## Serum proteins in myasthenia gravis compared with healthy human donors

Myasthenia gravis is an autoimmune disease in which antibodies against neuromuscular junction proteins, most often the acetylcholine receptor, cause fluctuating muscle weakness. Whole serum from patients and from healthy donors was resolved by SDS-PAGE, digested in gel slices and analysed by label-free LC-MS/MS. Fibrinogen is normally consumed into the clot when blood is allowed to coagulate, so serum should contain little of it.

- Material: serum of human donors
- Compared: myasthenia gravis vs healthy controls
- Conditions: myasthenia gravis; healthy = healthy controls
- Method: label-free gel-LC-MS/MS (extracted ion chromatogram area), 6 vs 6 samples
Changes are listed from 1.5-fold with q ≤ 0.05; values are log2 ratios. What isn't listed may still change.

Of 178 proteins compared, 3 were higher and none lower in “myasthenia gravis” than in “healthy”.

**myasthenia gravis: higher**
Symbol,Protein id,Protein name,Log2 ratio
FGA,P02671,Fibrinogen alpha chain,+5.5
FGB,P02675,Fibrinogen beta chain,+5.0
FGG,P02679,Fibrinogen gamma chain,+4.7

All three fibrinogen chains (alpha, beta and gamma) are higher in patient serum, pointing to fibrinogen that escaped conversion to fibrin during clotting rather than to a change in circulating plasma fibrinogen. Why this happens in the disease is not known, and residual fibrinogen in serum can also arise from incomplete clotting during sample handling. One of the healthy donors also carried elevated fibrinogen.